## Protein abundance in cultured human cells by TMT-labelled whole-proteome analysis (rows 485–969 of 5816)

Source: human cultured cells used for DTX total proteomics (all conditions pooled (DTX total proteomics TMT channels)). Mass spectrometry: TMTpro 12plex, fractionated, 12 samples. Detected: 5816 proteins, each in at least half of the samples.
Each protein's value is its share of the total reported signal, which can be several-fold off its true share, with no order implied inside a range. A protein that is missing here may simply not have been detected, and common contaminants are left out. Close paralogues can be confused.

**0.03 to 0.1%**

| gene name | protein id |
| --- | --- |
| ACACA | Q13085 |
| ACADM | P11310 |
| ACOT7 | O00154 |
| ACSL3 | O95573 |
| ACTN1 | P12814 |
| ACTR2 | P61160 |
| ACTR3 | P61158 |
| ADH5 | P11766 |
| ADSL | P30566 |
| ADSS2 | P30520 |
| AFG3L2 | Q9Y4W6 |
| AGL | P35573 |
| AHCYL1 | O43865 |
| AHSA1 | O95433 |
| AIMP1 | Q12904 |
| ALDH1B1 | P30837 |
| ALDH9A1 | P49189 |
| AMOT | Q4VCS5 |
| ANP32A | P39687 |
| ANP32B | Q92688 |
| ANXA5 | P08758 |
| AP1B1 | Q10567 |
| AP3B1 | O00203 |
| API5 | Q9BZZ5 |
| APMAP | Q9HDC9 |
| ARCN1 | P48444 |
| ARPC1A | Q92747 |
| ASNS | P08243 |
| ATP1B3 | P54709 |
| ATP2B1 | P20020 |
| ATP5F1C | P36542 |
| ATP5PD | O75947 |
| ATP5PO | P48047 |
| BAG6 | P46379 |
| BAZ1A | Q9NRL2 |
| BMS1 | Q14692 |
| BOP1 | Q14137 |
| BSG | P35613 |
| BYSL | Q13895 |
| BZW2 | Q9Y6E2 |
| C1QBP | Q07021 |
| CALD1 | Q05682 |
| CAP1 | Q01518 |
| CAPZB | P47756 |
| CBS | P35520 |
| CCAR1 | Q8IX12 |
| CCDC6 | Q16204 |
| CCDC86 | Q9H6F5 |
| CDC27 | P30260 |
| CDC73 | Q6P1J9 |
| CDK1 | P06493 |
| CEBPZ | Q03701 |
| CHAF1A | Q13111 |
| CHCHD3 | Q9NX63 |
| CHMP4B | Q9H444 |
| CKMT1A | P12532 |
| CLPB | Q9H078 |
| COPG1 | Q9Y678 |
| COPS4 | Q9BT78 |
| CORO1C | Q9ULV4 |
| CPNE3 | O75131 |
| CPSF6 | Q16630 |
| CSTF2 | P33240 |
| CTNNA1 | P35221 |
| CTNNB1 | P35222 |
| CTR9 | Q6PD62 |
| CYP51A1 | Q16850 |
| DDOST | P39656 |
| DDX10 | Q13206 |
| DDX19A | Q9NUU7 |
| DDX27 | Q96GQ7 |
| DDX39A | O00148 |
| DDX42 | Q86XP3 |
| DDX54 | Q8TDD1 |
| DDX56 | Q9NY93 |
| DDX6 | P26196 |
| DHX16 | O60231 |
| DHX36 | Q9H2U1 |
| DIAPH1 | O60610 |
| DKC1 | O60832 |
| DLD | P09622 |
| DNAJC7 | Q99615 |
| DNAJC8 | O75937 |
| DNTTIP2 | Q5QJE6 |
| EBNA1BP2 | Q99848 |
| ECHS1 | P30084 |
| EDC4 | Q6P2E9 |
| EDF1 | O60869 |
| EEF1B2 | P24534 |
| EEF1D | P29692 |
| EIF1AX/EIF1AY | P47813 |
| EIF2S1 | P05198 |
| EIF3I | Q13347 |
| EIF3M | Q7L2H7 |
| EIF4H | Q15056 |
| EIF5 | P55010 |
| ELAC2 | Q9BQ52 |
| ELAVL1 | Q15717 |
| EMD | P50402 |
| EPB41 | P11171 |
| ERH | P84090 |
| ESF1 | Q9H501 |
| ETF1 | P62495 |
| ETFA | P13804 |
| ETFB | P38117 |
| FABP5 | Q01469 |
| FAF2 | Q96CS3 |
| FANCI | Q9NVI1 |
| FARSA | Q9Y285 |
| FEN1 | P39748 |
| FERMT2 | Q96AC1 |
| FSCN1 | Q16658 |
| FTSJ3 | Q8IY81 |
| G3BP2 | Q9UN86 |
| G6PD | P11413 |
| GAPVD1 | Q14C86 |
| GATAD2A | Q86YP4 |
| GIGYF2 | Q6Y7W6 |
| GLRX3 | O76003 |
| GNL2 | Q13823 |
| GNL3 | Q9BVP2 |
| GOLGB1 | Q14789 |
| GOT1 | P17174 |
| GPATCH4 | Q5T3I0 |
| GPS1 | Q13098 |
| GRB2 | P62993 |
| GSR | P00390 |
| GSTP1 | P09211 |
| GTF2F2 | P13984 |
| H1-10 | Q92522 |
| H2AC14/H2AC12/H2AC11/… | Q99878 |
| HARS1 | P12081 |
| HBS1L | Q9Y450 |
| HDAC2 | Q92769 |
| HELLS | Q9NRZ9 |
| HK2 | P52789 |
| HM13 | Q8TCT9 |
| HMGA1 | P17096 |
| HMGB2 | P26583 |
| HMGB3 | O15347 |
| HMGCS1 | Q01581 |
| HNRNPF | P52597 |
| HNRNPUL1 | Q9BUJ2 |
| IDE | P14735 |
| IDH3A | P50213 |
| IGF2R | P11717 |
| JPT2 | Q9H910 |
| KHDRBS1 | Q07666 |
| KIF11 | P52732 |
| KPNA2 | P52292 |
| LBR | Q14739 |
| LETM1 | O95202 |
| LMAN1 | P49257 |
| LMNA | P02545 |
| LRPAP1 | P30533 |
| LRRC47 | Q8N1G4 |
| LUC7L2 | Q9Y383 |
| LYAR | Q9NX58 |
| MACF1 | Q9UPN3 |
| MACROH2A1 | O75367 |
| MAGED2 | Q9UNF1 |
| MAP1B | P46821 |
| MAPRE2 | Q15555 |
| MARCKS | P29966 |
| MARCKSL1 | P49006 |
| MCMBP | Q9BTE3 |
| MDC1 | Q14676 |
| METAP2 | P50579 |
| MPHOSPH10 | O00566 |
| MRI1 | Q9BV20 |
| MRPS9 | P82933 |
| MRTO4 | Q9UKD2 |
| MTDH | Q86UE4 |
| MYL12A/MYL12B/MYL9 | P19105 |
| NAA50 | Q9GZZ1 |
| NAMPT | P43490 |
| NAP1L1 | P55209 |
| NARS1 | O43776 |
| NCAPD2 | Q15021 |
| NCAPH | Q15003 |
| NCOA5 | Q9HCD5 |
| NDUFS1 | P28331 |
| NOC2L | Q9Y3T9 |
| NOL11 | Q9H8H0 |
| NOL6 | Q9H6R4 |
| NOM1 | Q5C9Z4 |
| NOP58 | Q9Y2X3 |
| NSFL1C | Q9UNZ2 |
| NUDT5 | Q9UKK9 |
| NUFIP2 | Q7Z417 |
| NUP107 | P57740 |
| NUP133 | Q8WUM0 |
| NUP153 | P49790 |
| NUP155 | O75694 |
| NUP188 | Q5SRE5 |
| NUP210 | Q8TEM1 |
| NUP214 | P35658 |
| NUP50 | Q9UKX7 |
| NXF1 | Q9UBU9 |
| OAT | P04181 |
| OGT | O15294 |
| OPA1 | O60313 |
| PACSIN2 | Q9UNF0 |
| PAK2 | Q13177 |
| PARK7 | Q99497 |
| PDAP1 | Q13442 |
| PDCD5 | O14737 |
| PDHA1 | P08559 |
| PDHB | P11177 |
| PDS5A | Q29RF7 |
| PEBP1 | P30086 |
| PGD | P52209 |
| PIN4 | Q9Y237 |
| PITPNB | P48739 |
| PITRM1 | Q5JRX3 |
| PLRG1 | O43660 |
| PMPCB | O75439 |
| PNP | P00491 |
| PNPT1 | Q8TCS8 |
| POLA1 | P09884 |
| POLE | Q07864 |
| POLR1A | O95602 |
| POLR2B | P30876 |
| POR | P16435 |
| PPA2 | Q9H2U2 |
| PPAT | Q06203 |
| PPIF | P30405 |
| PPP1CA | P62136 |
| PPP1R12A | O14974 |
| PPP2R1A | P30153 |
| PPP5C | P53041 |
| PRDX3 | P30048 |
| PREP | P48147 |
| PRKAR2A | P13861 |
| PRMT5 | O14744 |
| PRPF3 | O43395 |
| PRPF4 | O43172 |
| PRPS1 | P60891 |
| PRRC2A | P48634 |
| PSMA3 | P25788 |
| PSMA4 | P25789 |
| PSMA6 | P60900 |
| PSMD13 | Q9UNM6 |
| PSMD3 | O43242 |
| PSMD4 | P55036 |
| PSMD6 | Q15008 |
| PSPC1 | Q8WXF1 |
| PTGES3 | Q15185 |
| PTMA | P06454 |
| PUM3 | Q15397 |
| RAB2A | P61019 |
| RAB35 | Q15286 |
| RAB7A | P51149 |
| RAB8A | P61006 |
| RALY | Q9UKM9 |
| RANBP1 | P43487 |
| RBBP6 | Q7Z6E9 |
| RBM10 | P98175 |
| RBM12 | Q9NTZ6 |
| RBM34 | P42696 |
| RBM4 | Q9BWF3 |
| RBM6 | P78332 |
| RCC2 | Q9P258 |
| RCN1 | Q15293 |
| RDX | P35241 |
| RFC1 | P35251 |
| RHOA | P61586 |
| RNF20 | Q5VTR2 |
| RNF40 | O75150 |
| RNPEP | Q9H4A4 |
| RO60 | P10155 |
| RPL15 | P61313 |
| RPL18 | Q07020 |
| RPL18A | Q02543 |
| RPL21 | P46778 |
| RPL23 | P62829 |
| RPL24 | P83731 |
| RPL27 | P61353 |
| RPL28 | P46779 |
| RPL29 | P47914 |
| RPL30 | P62888 |
| RPL32 | P62910 |
| RPL34 | P49207 |
| RPL35A | P18077 |
| RPN2 | P04844 |
| RPS12 | P25398 |
| RPS13 | P62277 |
| RPS14 | P62263 |
| RPS15A | P62244 |
| RPS17 | P08708 |
| RPS18 | P62269 |
| RPS20 | P60866 |
| RPS24 | P62847 |
| RPS7 | P62081 |
| RRP1 | P56182 |
| RRP12 | Q5JTH9 |
| RRP9 | O43818 |
| RRS1 | Q15050 |
| RTCB | Q9Y3I0 |
| RTRAF | Q9Y224 |
| SAP18 | O00422 |
| SARNP | P82979 |
| SART1 | O43290 |
| SART3 | Q15020 |
| SBDS | Q9Y3A5 |
| SCP2 | P22307 |
| SEC31A | O94979 |
| SEC63 | Q9UGP8 |
| SEPTIN2 | Q15019 |
| SEPTIN9 | Q9UHD8 |
| SERPINH1 | P50454 |
| SET/SETSIP | Q01105 |
| SF1 | Q15637 |
| SF3A3 | Q12874 |
| SGTA | O43765 |
| SIN3A | Q96ST3 |
| SKP1 | P63208 |
| SLK | Q9H2G2 |
| SMARCA4 | P51532 |
| SMCHD1 | A6NHR9 |
| SNRNP40 | Q96DI7 |
| SNRNP70 | P08621 |
| SNRPA | P09012 |
| SNRPA1 | P09661 |
| SNW1 | Q13573 |
| SNX2 | O60749 |
| SNX27 | Q96L92 |
| SPAG9 | O60271 |
| SPART | Q8N0X7 |
| SPEN | Q96T58 |
| SRP54 | P61011 |
| SRPRA | P08240 |
| SRSF7 | Q16629 |
| SRSF9 | Q13242 |
| STAG2 | Q8N3U4 |
| STK26 | Q9P289 |
| STMN1 | P16949 |
| STRBP | Q96SI9 |
| STT3A | P46977 |
| SUB1 | P53999 |
| SUCLA2 | Q9P2R7 |
| SUCLG2 | Q96I99 |
| SUGT1 | Q9Y2Z0 |
| SUPT5H | O00267 |
| SYMPK | Q92797 |
| TAGLN2 | P37802 |
| TBCA | O75347 |
| TBL3 | Q12788 |
| THOC5 | Q13769 |
| THOP1 | P52888 |
| TIMM44 | O43615 |
| TMX1 | Q9H3N1 |
| TNPO1 | Q92973 |
| TPD52L2 | O43399 |
| TPP2 | P29144 |
| TPT1 | P13693 |
| TRMT10C | Q7L0Y3 |
| TTLL12 | Q14166 |
| TXN | P10599 |
| UBA2 | Q9UBT2 |
| UBE2M | P61081 |
| UBE2O | Q9C0C9 |
| UCHL1 | P09936 |
| UHRF1 | Q96T88 |
| UMPS | P11172 |
| UNC45A | Q9H3U1 |
| UQCRC1 | P31930 |
| UQCRC2 | P22695 |
| URB1 | O60287 |
| USP10 | Q14694 |
| USP14 | P54578 |
| USP24 | Q9UPU5 |
| USP5 | P45974 |
| USP7 | Q93009 |
| UTP15 | Q8TED0 |
| UTP18 | Q9Y5J1 |
| UTP4 | Q969X6 |
| VDAC3 | Q9Y277 |
| WARS1 | P23381 |
| WBP11 | Q9Y2W2 |
| WDR12 | Q9GZL7 |
| WDR3 | Q9UNX4 |
| WDR33 | Q9C0J8 |
| WDR36 | Q8NI36 |
| WDR43 | Q15061 |
| WDR46 | O15213 |
| XPO5 | Q9HAV4 |
| XRN2 | Q9H0D6 |
| YBX3 | P16989 |
| YLPM1 | P49750 |
| YTHDF2 | Q9Y5A9 |
| YWHAB | P31946 |
| YWHAG | P61981 |
| YWHAH | Q04917 |
| YWHAQ | P27348 |
| ZC3H18 | Q86VM9 |
| ZC3HAV1 | Q7Z2W4 |
| ZMPSTE24 | O75844 |

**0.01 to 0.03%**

| symbol | accession |
| --- | --- |
| AAMP | Q13685 |
| ABCD3 | P28288 |
| ACTL6A | O96019 |
| ANXA2/ANXA2P2 | P07355 |
| APEX1 | P27695 |
| ATP5IF1 | Q9UII2 |
| ATP6V1C1 | P21283 |
| BRD2 | P25440 |
| BRIX1 | Q8TDN6 |
| CCNB1 | P14635 |
| CDV3 | Q9UKY7 |
| CENPF | P49454 |
| CHERP | Q8IWX8 |
| CHORDC1 | Q9UHD1 |
| CLIC1 | O00299 |
| CLNS1A | P54105 |
| CSNK2A2 | P19784 |
| CUL3 | Q13618 |
| CYB5R3 | P00387 |
| DCAF13 | Q9NV06 |
| DDX20 | Q9UHI6 |
| DDX50 | Q9BQ39 |
| DHX37 | Q8IY37 |
| DLST | P36957 |
| DNAJB11 | Q9UBS4 |
| DPP3 | Q9NY33 |
| DPYSL5 | Q9BPU6 |
| DYNC2H1 | Q8NCM8 |
| EDC3 | Q96F86 |
| EEF1E1 | O43324 |
| EMC1 | Q8N766 |
| EML4 | Q9HC35 |
| ENAH | Q8N8S7 |
| ESYT1 | Q9BSJ8 |
| FARSB | Q9NSD9 |
| FKBP3 | Q00688 |
| GFPT1 | Q06210 |
| GTF2F1 | P35269 |
| H1-3 | P16402 |
| HADH | Q16836 |
| HADHB | P55084 |
| HLTF | Q14527 |
| HMOX2 | P30519 |
| HNRNPH3 | P31942 |
| KPNA4 | O00629 |
| KRI1 | Q8N9T8 |
| MCCC2 | Q9HCC0 |
| MIA3 | Q5JRA6 |
| MRE11 | P49959 |
| NAA10 | P41227 |
| NACA | E9PAV3 |
| NAPA | P54920 |
| NIFK | Q9BYG3 |
| NSDHL | Q15738 |
| NUDT21 | O43809 |
| NVL | O15381 |
| OLA1 | Q9NTK5 |
| OSBP | P22059 |
| PDLIM5 | Q96HC4 |
| PFDN2 | Q9UHV9 |
| PFKM | P08237 |
| PGAM5 | Q96HS1 |
| POLD1 | P28340 |
| PPIL4 | Q8WUA2 |
| PRDX2 | P32119 |
| PRDX6 | P30041 |
| PSMD8 | P48556 |
| PSME3 | P61289 |
| RAB14 | P61106 |
| RAE1 | P78406 |
| RPL26 | P61254 |
| RPL31 | P62899 |
| RPS21 | P63220 |
| RPS27 | P42677 |
| SF3A2 | Q15428 |
| SFXN1 | Q9H9B4 |
| SLC25A11 | Q02978 |
| SMARCE1 | Q969G3 |
| STUB1 | Q9UNE7 |
| TBC1D4 | O60343 |
| TRIP12 | Q14669 |
| UBR4 | Q5T4S7 |
| UGGT1 | Q9NYU2 |
| USP15 | Q9Y4E8 |
| VPS35 | Q96QK1 |
| WDR75 | Q8IWA0 |
| ZNF326 | Q5BKZ1 |